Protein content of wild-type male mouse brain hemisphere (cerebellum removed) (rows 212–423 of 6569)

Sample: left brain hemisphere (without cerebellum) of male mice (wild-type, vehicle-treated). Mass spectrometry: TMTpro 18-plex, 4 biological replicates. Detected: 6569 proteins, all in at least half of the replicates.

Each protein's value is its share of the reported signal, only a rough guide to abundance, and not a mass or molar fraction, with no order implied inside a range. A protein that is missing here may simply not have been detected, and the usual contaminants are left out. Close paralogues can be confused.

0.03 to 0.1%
• Aars1 Alanine--tRNA ligase, cytoplasmic
• Abat 4-aminobutyrate aminotransferase, mitochondrial
• Acsl6 Long-chain-fatty-acid--CoA ligase 6
• Actr3 Actin-related protein 3
• Add1 Alpha-adducin
• Add2 Beta-adducin
• Ahcy Adenosylhomocysteinase
• Ahcyl2 Putative adenosylhomocysteinase 3
• Ahnak AHNAK nucleoprotein
• Akr1b1 Aldo-keto reductase family 1 member B1
• Alcam CD166 antigen
• Aldh5a1 Succinate-semialdehyde dehydrogenase, mitochondrial
• Aldh6a1 Methylmalonate-semialdehyde/malonate-semialdehyde dehydrogenase [acylating], mitochondrial
• Aldh7a1 Alpha-aminoadipic semialdehyde dehydrogenase
• Aldoc Fructose-bisphosphate aldolase C
• Anxa5 Annexin A5
• Ap2m1 AP-2 complex subunit mu
• Ap3b2 AP-3 complex subunit beta-2
• Arpc2 Actin-related protein 2/3 complex subunit 2
• Atp2b2 Plasma membrane calcium-transporting ATPase 2
• Atp2b4 Plasma membrane calcium-transporting ATPase 4
• Atp5pb ATP synthase peripheral stalk subunit b, mitochondrial
• Atp6v1b2 V-type proton ATPase subunit B, brain isoform
• Atp6v1c1 V-type proton ATPase subunit C 1
• Atp6v1h V-type proton ATPase subunit H
• Atp8a1 Phospholipid-transporting ATPase IA
• Baiap2 BAR/IMD domain-containing adapter protein 2
• Bcan Brevican core protein
• Cadm2 Cell adhesion molecule 2
• Calb2 Calretinin
• Camk2b Calcium/calmodulin-dependent protein kinase type II subunit beta
• Cap1 Adenylyl cyclase-associated protein 1
• Cap2 Adenylyl cyclase-associated protein 2
• Caskin1 Caskin-1
• Cbr1 Carbonyl reductase [NADPH] 1
• Cct2 T-complex protein 1 subunit beta
• Cct5 T-complex protein 1 subunit epsilon
• Cct6a T-complex protein 1 subunit zeta
• Cct7 T-complex protein 1 subunit eta
• Cit Citron Rho-interacting kinase
• Clasp2 CLIP-associating protein 2
• Cldn11 Claudin-11
• Clip2 CAP-Gly domain-containing linker protein 2
• Clta Clathrin light chain
• Cltb Clathrin light chain B
• Cntn2 Contactin-2
• Cntnap1 Contactin-associated protein 1
• Csde1 Cold shock domain-containing protein E1
• Ctnna2 Catenin alpha-2
• Cttn Src substrate cortactin
• Cyrib CYFIP-related Rac1 interactor B
• Dclk1 Serine/threonine-protein kinase DCLK1
• Dctn2 Dynactin subunit 2
• Ddx3y ATP-dependent RNA helicase DDX3Y
• Ddx5 Probable ATP-dependent RNA helicase DDX5
• Dlg2 Discs large MAGUK scaffold protein 2
• Dlg3 Disks large homolog 3
• Dlst Dihydrolipoyllysine-residue succinyltransferase component of 2-oxoglutarate dehydrogenase complex, mitochondrial
• Dnm3 Dynamin-3
• Dpp10 Inactive dipeptidyl peptidase 10
• Dpysl4 Dihydropyrimidinase-related protein 4
• Dpysl5 Dihydropyrimidinase-related protein 5
• Dync1li1 Cytoplasmic dynein 1 light intermediate chain 1
• Eef1g Elongation factor 1-gamma
• Efhd2 EF-hand domain-containing protein D2
• Eif4a1 Eukaryotic initiation factor 4A-I
• Eif4g3 Eukaryotic translation initiation factor 4 gamma 3
• Eprs1 Bifunctional glutamate/proline--tRNA ligase
• Eps15l1 Epidermal growth factor receptor substrate 15-like 1
• Flna Filamin-A
• Gda Guanine deaminase
• Gdi2 Rab GDP dissociation inhibitor beta
• Glo1 Lactoylglutathione lyase
• Gphn Gephyrin
• Grin1 Glutamate receptor ionotropic, NMDA 1
• Gstm1 Glutathione S-transferase Mu 1
• Gstm5 Glutathione S-transferase Mu 5
• H1-0 Histone H1.0
• H2bc4/H2bc9/H2bc18/… Histone H2B type 1-C/E/G
• H3c2/H3c1 Histone H3.2
• H4c1 Histone H4
• Hapln1 Hyaluronan and proteoglycan link protein 1
• Hmgb1 High mobility group protein B1
• Hnrnpm Heterogeneous nuclear ribonucleoprotein M
• Hnrnpu Heterogeneous nuclear ribonucleoprotein U
• Hnrnpul2 Heterogeneous nuclear ribonucleoprotein U-like protein 2
• Hpca Neuron-specific calcium-binding protein hippocalcin
• Hspg2 Basement membrane-specific heparan sulfate proteoglycan core protein
• Hsph1 Heat shock protein 105 kDa
• Huwe1 E3 ubiquitin-protein ligase HUWE1
• Hyou1 Hypoxia up-regulated protein 1
• Idh1 Isocitrate dehydrogenase [NADP] cytoplasmic
• Igsf8 Immunoglobulin superfamily member 8
• Itsn1 Intersectin-1
• Kif1a Kinesin-like protein KIF1A
• Kif21a Kinesin-like protein KIF21A
• Kpnb1 Importin subunit beta-1
• L1cam Neural cell adhesion molecule L1
• Lamc1 Laminin subunit gamma-1
• Lap3 Cytosol aminopeptidase
• Ldhb L-lactate dehydrogenase B chain
• Lgi1 Leucine-rich glioma-inactivated protein 1
• Lmna Prelamin-A/C
• Lmnb1 Lamin-B1
• Lonp1 Lon protease homolog, mitochondrial
• Lrrc7 Leucine-rich repeat-containing protein 7
• Lta4h Leukotriene A-4 hydrolase
• Macroh2a1 Core histone macro-H2A.1
• Madd MAP kinase-activating death domain protein
• Mapk1 Mitogen-activated protein kinase 1
• Mink1 Misshapen-like kinase 1
• Mtcl3 Microtubule cross-linking factor 3
• Myef2 Myelin expression factor 2
• Myh11 Myosin-11
• Myo1d Unconventional myosin-Id
• Myo6 Unconventional myosin-VI
• Napg Gamma-soluble NSF attachment protein
• Nars1 Asparagine--tRNA ligase, cytoplasmic
• Ncam2 Neural cell adhesion molecule 2
• Ncdn Neurochondrin
• Nckap1 Nck-associated protein 1
• Ndufa10 NADH dehydrogenase [ubiquinone] 1 alpha subcomplex subunit 10, mitochondrial
• Ndufs2 NADH dehydrogenase [ubiquinone] iron-sulfur protein 2, mitochondrial
• Nf1 Neurofibromin
• Nptn Neuroplastin
• Nrcam Neuronal cell adhesion molecule
• Nrxn1 Neurexin-1
• Nrxn3 Neurexin-3
• Ola1 Obg-like ATPase 1
• Oxct1 Succinyl-CoA:3-ketoacid coenzyme A transferase 1, mitochondrial
• Oxr1 Oxidation resistance protein 1
• P4hb Protein disulfide-isomerase
• Pabpc1 Polyadenylate-binding protein 1
• Pafah1b1 Platelet-activating factor acetylhydrolase IB subunit beta
• Pdcd6ip Programmed cell death 6-interacting protein
• Pde2a cGMP-dependent 3',5'-cyclic phosphodiesterase
• Pdha1 Pyruvate dehydrogenase E1 component subunit alpha, somatic form, mitochondrial
• Pebp1 Phosphatidylethanolamine-binding protein 1
• Pfkl ATP-dependent 6-phosphofructokinase, liver type
• Pgm2l1 Glucose 1,6-bisphosphate synthase
• Phb1 Prohibitin 1
• Phf24 PHD finger protein 24
• Pip5k1c Phosphatidylinositol 4-phosphate 5-kinase type-1 gamma
• Pitpna Phosphatidylinositol transfer protein alpha isoform
• Ppa1 Inorganic pyrophosphatase
• Ppfia3 Liprin-alpha-3
• Ppid Peptidyl-prolyl cis-trans isomerase D
• Prdx1 Peroxiredoxin-1
• Prep Prolyl endopeptidase
• Prkce Protein kinase C epsilon type
• Prkcg Protein kinase C gamma type
• Psip1 PC4 and SFRS1-interacting protein
• Psmd1 26S proteasome non-ATPase regulatory subunit 1
• Ptk2b Protein-tyrosine kinase 2-beta
• Ptprd Receptor-type tyrosine-protein phosphatase delta
• Ptprz1 Receptor-type tyrosine-protein phosphatase zeta
• Pura Transcriptional activator protein Pur-alpha
• Pvalb Parvalbumin alpha
• Rab14 Ras-related protein Rab-14
• Rab3a Ras-related protein Rab-3A
• Rab7a Ras-related protein Rab-7a
• Rap1gds1 Rap1 GTPase-GDP dissociation stimulator 1
• Rdx Radixin
• Rph3a Rabphilin-3A
• Rpl4 Large ribosomal subunit protein uL4
• Rps3a Small ribosomal subunit protein eS1
• Rrbp1 Ribosome-binding protein 1
• Rufy3 Protein RUFY3
• Samm50 Sorting and assembly machinery component 50 homolog
• Sars1 Serine--tRNA ligase, cytoplasmic
• Sbf1 Myotubularin-related protein 5
• Sdha Succinate dehydrogenase [ubiquinone] flavoprotein subunit, mitochondrial
• Sdhb Succinate dehydrogenase [ubiquinone] iron-sulfur subunit, mitochondrial
• Septin5 Septin
• Septin6 Septin-6
• Septin7 Septin
• Septin8 Septin 8
• Sfpq Splicing factor, proline- and glutamine-rich
• Sfxn3 Sideroflexin-3
• Sh3gl2 Endophilin-A1
• Sh3glb2 Endophilin-B2
• Shank2 SH3 and multiple ankyrin repeat domains protein 2
• Slc12a2 Solute carrier family 12 member 2
• Slc1a2 Excitatory amino acid transporter 2
• Slc25a3 Solute carrier family 25 member 3
• Slc25a5 ADP/ATP translocase 2
• Slc3a2 Amino acid transporter heavy chain SLC3A2
• Slc4a4 Anion exchange protein
• Slc8a2 Sodium/calcium exchanger 2
• Snap91 Clathrin coat assembly protein AP180
• Sod2 Superoxide dismutase [Mn], mitochondrial
• Sorbs2 Sorbin and SH3 domain-containing protein 2
• Sptbn4 Spectrin beta chain
• Stx1a Syntaxin-1A
• Synpo Synaptopodin
• Syp Synaptophysin
• Tcp1 T-complex protein 1 subunit alpha
• Tln1 Talin-1
• Tpm1 Tropomyosin 1, alpha
• Tpp2 Tripeptidyl-peptidase 2
• Tppp Tubulin polymerization-promoting protein
• Tpr Nucleoprotein TPR
• Trio Triple functional domain protein
• Uchl1 Ubiquitin carboxyl-terminal hydrolase isozyme L1
• Uqcrc2 Cytochrome b-c1 complex subunit 2, mitochondrial
• Usp9x Ubiquitin carboxyl-terminal hydrolase 9X
• Vapa Vesicle-associated membrane protein-associated protein A
• Vcl Vinculin
• Vps13c Intermembrane lipid transfer protein VPS13C
• Vps35 Vacuolar protein sorting-associated protein 35
• Yars1 Tyrosine--tRNA ligase, cytoplasmic
• Ywhah 14-3-3 protein eta